== Proteome of dissociated human exocrine pancreas tissue (rows 1–269 of 4857) ==

Exocrine tissue left over after islets are isolated from human donor pancreas was dissociated into single cells, and live cells were sorted by flow cytometry before digestion and label-free DIA mass spectrometry. This material is mostly acinar cells, which make and secrete digestive enzymes, along with ductal and other pancreatic cells. It served as the tissue of origin for human pancreatic ductal organoids.

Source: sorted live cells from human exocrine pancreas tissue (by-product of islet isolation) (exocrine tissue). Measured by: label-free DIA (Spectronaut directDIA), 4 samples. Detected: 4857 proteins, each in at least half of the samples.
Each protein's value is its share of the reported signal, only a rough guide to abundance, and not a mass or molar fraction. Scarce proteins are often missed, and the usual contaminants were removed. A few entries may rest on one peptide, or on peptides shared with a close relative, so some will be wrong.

Pancreatic triacylglycerol lipase (PNLIP) [P16233]: 4.1%; Serine protease 1 (PRSS1) [P07477]: 2.1%; Histone H4 (H4C1) [P62805]: 1.6%; Bile salt-activated lipase (CEL) [P19835]: 1.5%; Lithostathine-1-alpha (REG1A) [P05451]: 1.5%; Keratin, type II cytoskeletal 8 (KRT8) [P05787]: 1.4%; Retinol-binding protein 1 (RBP1) [P09455]: 1%; Keratin, type I cytoskeletal 18 (KRT18) [P05783]: 0.96%; Serine protease inhibitor Kazal-type 1 (SPINK1) [P00995]: 0.92%; Trypsin-2 (PRSS2) [P07478]: 0.82%; Carboxypeptidase A1 (CPA1) [P15085]: 0.79%; Glycine amidinotransferase, mitochondrial (GATM) [P50440]: 0.65%; Protein disulfide-isomerase (P4HB) [P07237]: 0.64%; Endoplasmin (HSP90B1) [P14625]: 0.63%; Lithostathine-1-beta (REG1B) [P48304]: 0.6%; Trypsin-3 (PRSS3) [P35030]: 0.56%; Annexin A4 (ANXA4) [P09525]: 0.55%; Endoplasmic reticulum chaperone BiP (HSPA5) [P11021]: 0.5%; Pancreatic alpha-amylase (AMY2A) [P04746]: 0.48%; Epiplakin (EPPK1) [P58107]: 0.48%; Dolichyl-diphosphooligosaccharide--protein glycosyltransferase subunit 1 (RPN1) [P04843]: 0.43%; Heterogeneous nuclear ribonucleoproteins A2/B1 (HNRNPA2B1) [P22626]: 0.41%; Small ribosomal subunit protein eS28 (RPS28) [P62857]: 0.41%; Pancreatic secretory granule membrane major glycoprotein GP2 (GP2) [P55259]: 0.37%; Heat shock protein beta-1 (HSPB1) [P04792]: 0.36%; Sigma intracellular receptor 2 (TMEM97) [Q5BJF2]: 0.36%; Chymotrypsin-like elastase family member 3A (CELA3A) [P09093]: 0.35%; Peptidyl-prolyl cis-trans isomerase B (PPIB) [P23284]: 0.35%; ATP synthase F(1) complex subunit alpha, mitochondrial (ATP5F1A) [P25705]: 0.35%.
Peroxiredoxin-4 (PRDX4) [Q13162]: 0.34%; Histone H1.4 (H1-4) [P10412]: 0.33%; Vimentin (VIM) [P08670]: 0.33%; Aldehyde dehydrogenase 1A1 (ALDH1A1) [P00352]: 0.32%; Calreticulin (CALR) [P27797]: 0.31%; Protein disulfide-isomerase A3 (PDIA3) [P30101]: 0.3%; Parkinson disease protein 7 (PARK7) [Q99497]: 0.29%; Ribosome-binding protein 1 (RRBP1) [Q9P2E9]: 0.28%; ATP synthase F(1) complex subunit beta, mitochondrial (ATP5F1B) [P06576]: 0.28%; Elongation factor 1-gamma (EEF1G) [P26641]: 0.27%; Elongation factor 1-delta (EEF1D) [P29692]: 0.27%; Translocon-associated protein subunit alpha (SSR1) [P43307]: 0.27%; Prelamin-A/C (LMNA) [P02545]: 0.27%; Large ribosomal subunit protein P2 (RPLP2) [P05387]: 0.26%; Transketolase (TKT) [P29401]: 0.25%; Elongation factor 2 (EEF2) [P13639]: 0.25%; Small ribosomal subunit protein eS19 (RPS19) [P39019]: 0.25%; Small ribosomal subunit protein uS13 (RPS18) [P62269]: 0.25%; Phosphatidylethanolamine-binding protein 1 (PEBP1) [P30086]: 0.25%; Peptidyl-prolyl cis-trans isomerase A (PPIA) [P62937]: 0.24%; Nucleophosmin (NPM1) [P06748]: 0.24%; Calnexin (CANX) [P27824]: 0.24%; Heterogeneous nuclear ribonucleoprotein D0 (HNRNPD) [Q14103]: 0.24%; Malate dehydrogenase, mitochondrial (MDH2) [P40926]: 0.24%; Protein disulfide-isomerase A6 (PDIA6) [Q15084]: 0.24%; Dynein axonemal heavy chain 8 (DNAH8) [Q96JB1]: 0.24%; Elongation factor 1-beta (EEF1B2) [P24534]: 0.23%; Large ribosomal subunit protein uL30 (RPL7) [P18124]: 0.23%; Small ribosomal subunit protein eS8 (RPS8) [P62241]: 0.23%.
Carboxypeptidase B (CPB1) [P15086]: 0.23%; Nucleolin (NCL) [P19338]: 0.22%; Protein disulfide-isomerase A4 (PDIA4) [P13667]: 0.21%; Heterogeneous nuclear ribonucleoprotein K (HNRNPK) [P61978]: 0.21%; Isocitrate dehydrogenase [NADP], mitochondrial (IDH2) [P48735]: 0.21%; 14-3-3 protein epsilon (YWHAE) [P62258]: 0.21%; Peroxiredoxin-6 (PRDX6) [P30041]: 0.2%; 10 kDa heat shock protein, mitochondrial (HSPE1) [P61604]: 0.2%; Large ribosomal subunit protein uL15 (RPL27A) [P46776]: 0.2%; Transitional endoplasmic reticulum ATPase (VCP) [P55072]: 0.2%; Thioredoxin (TXN) [P10599]: 0.2%; Large ribosomal subunit protein eL13 (RPL13) [P26373]: 0.2%; Protein transport protein Sec61 subunit beta (SEC61B) [P60468]: 0.2%; Large ribosomal subunit protein eL18 (RPL18) [Q07020]: 0.2%; Alpha-actinin-4 (ACTN4) [O43707]: 0.19%; D-3-phosphoglycerate dehydrogenase (PHGDH) [O43175]: 0.19%; AT-rich interactive domain-containing protein 2 (ARID2) [Q68CP9]: 0.19%; Small ribosomal subunit protein RACK1 (RACK1) [P63244]: 0.18%; Myosin-9 (MYH9) [P35579]: 0.18%; Cytochrome c oxidase subunit 2 (MT-CO2) [P00403]: 0.18%; 60 kDa heat shock protein, mitochondrial (HSPD1) [P10809]: 0.18%; Protein disulfide-isomerase A2 (PDIA2) [Q13087]: 0.18%; Epoxide hydrolase 1 (EPHX1) [P07099]: 0.18%; Glyceraldehyde-3-phosphate dehydrogenase (GAPDH) [P04406]: 0.17%; Cytochrome c oxidase subunit 7A2, mitochondrial (COX7A2) [P14406]: 0.17%; Structural maintenance of chromosomes protein 3 (SMC3) [Q9UQE7]: 0.17%; Large ribosomal subunit protein eL6 (RPL6) [Q02878]: 0.17%; Dolichyl-diphosphooligosaccharide--protein glycosyltransferase 48 kDa subunit (DDOST) [P39656]: 0.17%; Large ribosomal subunit protein uL2 (RPL8) [P62917]: 0.16%.
Small ribosomal subunit protein eS12 (RPS12) [P25398]: 0.16%; Myosin light polypeptide 6 (MYL6) [P60660]: 0.16%; Large ribosomal subunit protein uL1 (RPL10A) [P62906]: 0.15%; Chymotrypsin-like elastase family member 2A (CELA2A) [P08217]: 0.15%; Small ribosomal subunit protein uS4 (RPS9) [P46781]: 0.15%; Glutathione S-transferase P (GSTP1) [P09211]: 0.15%; Serine/arginine-rich splicing factor 1 (SRSF1) [Q07955]: 0.15%; Small ribosomal subunit protein uS8 (RPS15A) [P62244]: 0.15%; Laminin subunit alpha-2 (LAMA2) [P24043]: 0.15%; Syncollin (SYCN) [Q0VAF6]: 0.15%; Adenylate kinase 2, mitochondrial (AK2) [P54819]: 0.15%; Dolichyl-diphosphooligosaccharide--protein glycosyltransferase subunit STT3A (STT3A) [P46977]: 0.15%; Proteasome activator complex subunit 1 (PSME1) [Q06323]: 0.15%; Large ribosomal subunit protein uL22 (RPL17) [P18621]: 0.15%; Annexin A5 (ANXA5) [P08758]: 0.15%; Eukaryotic translation initiation factor 5A-1 (EIF5A) [P63241]: 0.14%; Small ribosomal subunit protein uS3 (RPS3) [P23396]: 0.14%; Large ribosomal subunit protein eL19 (RPL19) [P84098]: 0.14%; 14-3-3 protein zeta/delta (YWHAZ) [P63104]: 0.14%; Sodium/potassium-transporting ATPase subunit alpha-1 (ATP1A1) [P05023]: 0.14%; Heat shock cognate 71 kDa protein (HSPA8) [P11142]: 0.14%; Small ribosomal subunit protein eS1 (RPS3A) [P61247]: 0.14%; Peptidyl-prolyl cis-trans isomerase FKBP1A (FKBP1A) [P62942]: 0.14%; Stress-70 protein, mitochondrial (HSPA9) [P38646]: 0.14%; Aconitate hydratase, mitochondrial (ACO2) [Q99798]: 0.14%; Pyruvate kinase PKM (PKM) [P14618]: 0.14%; Thioredoxin-dependent peroxide reductase, mitochondrial (PRDX3) [P30048]: 0.14%; Small ribosomal subunit protein eS7 (RPS7) [P62081]: 0.13%; Small ribosomal subunit protein uS17 (RPS11) [P62280]: 0.13%.
Superoxide dismutase [Mn], mitochondrial (SOD2) [P04179]: 0.13%; Large ribosomal subunit protein uL4 (RPL4) [P36578]: 0.13%; Profilin-1 (PFN1) [P07737]: 0.13%; 2,4-dienoyl-CoA reductase [(3E)-enoyl-CoA-producing], mitochondrial (DECR1) [Q16698]: 0.13%; Cytosolic non-specific dipeptidase (CNDP2) [Q96KP4]: 0.13%; Annexin A2 (ANXA2) [P07355]: 0.13%; Large ribosomal subunit protein uL5 (RPL11) [P62913]: 0.13%; Cytochrome b5 (CYB5A) [P00167]: 0.13%; Elongation factor Tu, mitochondrial (TUFM) [P49411]: 0.13%; L-lactate dehydrogenase B chain (LDHB) [P07195]: 0.13%; Deoxynucleoside triphosphate triphosphohydrolase SAMHD1 (SAMHD1) [Q9Y3Z3]: 0.13%; Tropomyosin alpha-3 chain (TPM3) [P06753]: 0.13%; Large ribosomal subunit protein uL11 (RPL12) [P30050]: 0.12%; 4-aminobutyrate aminotransferase, mitochondrial (ABAT) [P80404]: 0.12%; Trifunctional enzyme subunit beta, mitochondrial (HADHB) [P55084]: 0.12%; Small ribosomal subunit protein uS2 (RPSA) [P08865]: 0.12%; Small ribosomal subunit protein uS15 (RPS13) [P62277]: 0.12%; Phosphoenolpyruvate carboxykinase [GTP], mitochondrial (PCK2) [Q16822]: 0.12%; Heterochromatin protein 1-binding protein 3 (HP1BP3) [Q5SSJ5]: 0.12%; Methylmalonyl-CoA epimerase, mitochondrial (MCEE) [Q96PE7]: 0.12%; Dolichyl-diphosphooligosaccharide--protein glycosyltransferase subunit DAD1 (DAD1) [P61803]: 0.12%; Transaldolase (TALDO1) [P37837]: 0.12%; Proteolipid protein 2 (PLP2) [Q04941]: 0.12%; Microsomal glutathione S-transferase 2 (MGST2) [Q99735]: 0.12%; Leucine-rich repeat-containing protein 59 (LRRC59) [Q96AG4]: 0.12%; Triosephosphate isomerase (TPI1) [P60174]: 0.12%; Thymosin beta-4 (TMSB4X) [P62328]: 0.11%; Alpha-enolase (ENO1) [P06733]: 0.11%; Clathrin heavy chain 1 (CLTC) [Q00610]: 0.11%.
Small ribosomal subunit protein uS10 (RPS20) [P60866]: 0.11%; Dolichyl-diphosphooligosaccharide--protein glycosyltransferase subunit 2 (RPN2) [P04844]: 0.11%; Histone H1.5 (H1-5) [P16401]: 0.11%; Small ribosomal subunit protein uS5 (RPS2) [P15880]: 0.11%; Signal peptidase complex subunit 3 (SPCS3) [P61009]: 0.11%; Peroxiredoxin-2 (PRDX2) [P32119]: 0.11%; Large ribosomal subunit protein uL23 (RPL23A) [P62750]: 0.11%; Large ribosomal subunit protein eL27 (RPL27) [P61353]: 0.11%; Carboxypeptidase A2 (CPA2) [P48052]: 0.11%; X-ray repair cross-complementing protein 5 (XRCC5) [P13010]: 0.11%; Adenosylhomocysteinase (AHCY) [P23526]: 0.11%; Protein S100-A10 (S100A10) [P60903]: 0.11%; Protein S100-A11 (S100A11) [P31949]: 0.11%; Large ribosomal subunit protein eL38 (RPL38) [P63173]: 0.11%; Claudin-3 (CLDN3) [O15551]: 0.11%; Large ribosomal subunit protein P1 (RPLP1) [P05386]: 0.11%; Small ribosomal subunit protein uS7 (RPS5) [P46782]: 0.11%; Cytochrome c oxidase subunit NDUFA4 (NDUFA4) [O00483]: 0.11%; Small ribosomal subunit protein eS25 (RPS25) [P62851]: 0.1%; Heterogeneous nuclear ribonucleoprotein A3 (HNRNPA3) [P51991]: 0.1%; Large ribosomal subunit protein eL22 (RPL22) [P35268]: 0.1%; Translocon-associated protein subunit gamma (SSR3) [Q9UNL2]: 0.1%; Oligosaccharyltransferase complex subunit OSTC (OSTC) [Q9NRP0]: 0.1%; Valine--tRNA ligase (VARS1) [P26640]: 0.1%; Neutral alpha-glucosidase AB (GANAB) [Q14697]: 0.1%; Vesicular integral-membrane protein VIP36 (LMAN2) [Q12907]: 0.099%; Endoplasmic reticulum resident protein 27 (ERP27) [Q96DN0]: 0.099%; Glutathione S-transferase omega-1 (GSTO1) [P78417]: 0.099%; GPI-anchor transamidase component GPAA1 (GPAA1) [O43292]: 0.099%.
Staphylococcal nuclease domain-containing protein 1 (SND1) [Q7KZF4]: 0.098%; Protein transport protein Sec61 subunit gamma (SEC61G) [P60059]: 0.097%; Heterogeneous nuclear ribonucleoprotein U (HNRNPU) [Q00839]: 0.097%; Annexin A6 (ANXA6) [P08133]: 0.095%; Activated RNA polymerase II transcriptional coactivator p15 (SUB1) [P53999]: 0.095%; Malectin (MLEC) [Q14165]: 0.094%; Large ribosomal subunit protein uL18 (RPL5) [P46777]: 0.093%; Membrane-associated progesterone receptor component 2 (PGRMC2) [O15173]: 0.093%; Protein ERGIC-53 (LMAN1) [P49257]: 0.092%; Large ribosomal subunit protein eL8 (RPL7A) [P62424]: 0.092%; Heterogeneous nuclear ribonucleoprotein M (HNRNPM) [P52272]: 0.092%; Synaptic vesicle membrane protein VAT-1 homolog (VAT1) [Q99536]: 0.092%; Fructose-bisphosphate aldolase A (ALDOA) [P04075]: 0.091%; Echinoderm microtubule-associated protein-like 4 (EML4) [Q9HC35]: 0.091%; Ribonuclease inhibitor (RNH1) [P13489]: 0.091%; Peroxiredoxin-5, mitochondrial (PRDX5) [P30044]: 0.09%; Pancreatic lipase-related protein 2 (PNLIPRP2) [P54317]: 0.09%; Spermidine synthase (SRM) [P19623]: 0.09%; Transmembrane emp24 domain-containing protein 9 (TMED9) [Q9BVK6]: 0.089%; 14-3-3 protein beta/alpha (YWHAB) [P31946]: 0.089%; Small ribosomal subunit protein uS11 (RPS14) [P62263]: 0.089%; Acetyl-CoA acetyltransferase, mitochondrial (ACAT1) [P24752]: 0.089%; D-dopachrome decarboxylase (DDT) [P30046]: 0.089%; Kallikrein-1 (KLK1) [P06870]: 0.088%; Chymotrypsin-C (CTRC) [Q99895]: 0.088%; Non-selective voltage-gated ion channel VDAC2 (VDAC2) [P45880]: 0.087%; Cofilin-1 (CFL1) [P23528]: 0.087%; GMP synthase [glutamine-hydrolyzing] (GMPS) [P49915]: 0.087%; 14-3-3 protein theta (YWHAQ) [P27348]: 0.086%.
Protein S100-A6 (S100A6) [P06703]: 0.086%; Mannosyl-oligosaccharide glucosidase (MOGS) [Q13724]: 0.086%; Prothymosin alpha (PTMA) [P06454]: 0.085%; Rab GDP dissociation inhibitor beta (GDI2) [P50395]: 0.085%; Cytochrome c oxidase subunit 8A, mitochondrial (COX8A) [P10176]: 0.084%; Ribosomal protein eS27-like (RPS27L) [Q71UM5]: 0.083%; Lipoamide acyltransferase component of branched-chain alpha-keto acid dehydrogenase complex, mitochondrial (DBT) [P11182]: 0.083%; Cytochrome c oxidase subunit 5A, mitochondrial (COX5A) [P20674]: 0.082%; Small ribosomal subunit protein eS17 (RPS17) [P08708]: 0.081%; Histone H1.0 (H1-0) [P07305]: 0.081%; Endoplasmic reticulum resident protein 44 (ERP44) [Q9BS26]: 0.081%; Pyruvate dehydrogenase E1 component subunit alpha, somatic form, mitochondrial (PDHA1) [P08559]: 0.081%; Desmoplakin (DSP) [P15924]: 0.081%; Small ribosomal subunit protein eS6 (RPS6) [P62753]: 0.081%; Thioredoxin domain-containing protein 5 (TXNDC5) [Q8NBS9]: 0.08%; Solute carrier family 25 member 3 (SLC25A3) [Q00325]: 0.08%; Rho GDP-dissociation inhibitor 1 (ARHGDIA) [P52565]: 0.08%; Pterin-4-alpha-carbinolamine dehydratase (PCBD1) [P61457]: 0.079%; Voltage-gated monoatomic cation channel TMEM109 (TMEM109) [Q9BVC6]: 0.079%; Non-selective voltage-gated ion channel VDAC3 (VDAC3) [Q9Y277]: 0.079%; Large ribosomal subunit protein eL20 (RPL18A) [Q02543]: 0.078%; Large ribosomal subunit protein eL31 (RPL31) [P62899]: 0.078%; Large ribosomal subunit protein eL15 (RPL15) [P61313]: 0.078%; Annexin A10 (ANXA10) [Q9UJ72]: 0.077%; Trifunctional enzyme subunit alpha, mitochondrial (HADHA) [P40939]: 0.077%; Cytochrome b-c1 complex subunit 7 (UQCRB) [P14927]: 0.076%; Far upstream element-binding protein 1 (FUBP1) [Q96AE4]: 0.076%; Coatomer subunit alpha (COPA) [P53621]: 0.076%; Serpin B6 (SERPINB6) [P35237]: 0.076%.
Catenin delta-1 (CTNND1) [O60716]: 0.076%; FUN14 domain-containing protein 2 (FUNDC2) [Q9BWH2]: 0.075%; Large ribosomal subunit protein uL14 (RPL23) [P62829]: 0.075%; Cathepsin D (CTSD) [P07339]: 0.075%; Aspartate aminotransferase, mitochondrial (GOT2) [P00505]: 0.074%; Hypoxia up-regulated protein 1 (HYOU1) [Q9Y4L1]: 0.074%; Centrosomal protein of 44 kDa (CEP44) [Q9C0F1]: 0.074%; Small ribosomal subunit protein eS27 (RPS27) [P42677]: 0.074%; Glutamine--fructose-6-phosphate aminotransferase [isomerizing] 1 (GFPT1) [Q06210]: 0.073%; Phosphoglycerate kinase 1 (PGK1) [P00558]: 0.073%; Eukaryotic translation initiation factor 2 subunit 1 (EIF2S1) [P05198]: 0.073%; Actin, cytoplasmic 1 (ACTB) [P60709]: 0.073%; Non-selective voltage-gated ion channel VDAC1 (VDAC1) [P21796]: 0.072%; Aspartate--tRNA ligase, cytoplasmic (DARS1) [P14868]: 0.071%; N-acetylneuraminate-9-phosphate synthase (NANS) [Q9NR45]: 0.071%; Receptor expression-enhancing protein 5 (REEP5) [Q00765]: 0.071%; Nucleobindin-2 (NUCB2) [P80303]: 0.071%; Small ribosomal subunit protein uS12 (RPS23) [P62266]: 0.07%; Electron transfer flavoprotein subunit beta (ETFB) [P38117]: 0.07%; Dolichol-phosphate mannosyltransferase subunit 1 (DPM1) [O60762]: 0.07%; Mitochondrial 10-formyltetrahydrofolate dehydrogenase (ALDH1L2) [Q3SY69]: 0.07%; Large ribosomal subunit protein eL14 (RPL14) [P50914]: 0.069%; Cytoskeleton-associated protein 4 (CKAP4) [Q07065]: 0.069%; DnaJ homolog subfamily C member 10 (DNAJC10) [Q8IXB1]: 0.069%; Cytoplasmic aconitate hydratase (ACO1) [P21399]: 0.068%; Phosphoglucomutase-1 (PGM1) [P36871]: 0.068%; Protein AHNAK2 (AHNAK2) [Q8IVF2]: 0.068%; Eukaryotic translation initiation factor 4H (EIF4H) [Q15056]: 0.067%; Signal recognition particle receptor subunit beta (SRPRB) [Q9Y5M8]: 0.067%.
Actin, alpha skeletal muscle (ACTA1) [P68133]: 0.067%; Small ribosomal subunit protein eS10 (RPS10) [P46783]: 0.067%; Macrophage migration inhibitory factor (MIF) [P14174]: 0.067%; Succinate dehydrogenase [ubiquinone] flavoprotein subunit, mitochondrial (SDHA) [P31040]: 0.066%; Catalase (CAT) [P04040]: 0.066%; Thiol S-methyltransferase TMT1A (TMT1A) [Q9H8H3]: 0.066%; Branched-chain-amino-acid aminotransferase, mitochondrial (BCAT2) [O15382]: 0.066%; Filamin-A (FLNA) [P21333]: 0.066%.

Secreted digestive enzymes and their regulators lead the list: pancreatic lipase, bile salt-activated lipase, trypsins, carboxypeptidase A1, elastase 3A, amylase and the trypsin inhibitor SPINK1, with lithostathines and the zymogen-granule membrane protein GP2. ER chaperones and folding enzymes such as endoplasmin, BiP and protein disulfide-isomerase rank high, in line with the heavy secretory load of acinar cells. The material went through enzymatic islet isolation and dissociation, so it is a mixture of exocrine cell types rather than intact tissue.